osgepl1 – O-sialoglycoprotein endopeptidase-like 1, Danio rerio [ENSDARP00000001156]

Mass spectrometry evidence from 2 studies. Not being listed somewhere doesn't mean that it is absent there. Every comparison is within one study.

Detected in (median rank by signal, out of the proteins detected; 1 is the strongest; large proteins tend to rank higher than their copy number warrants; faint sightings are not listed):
retina | no. 710 of 1300 (1 study)
ventricle | no. 1900 of 5000 (1 study)
atrium | no. 2500 of 5300 (1 study)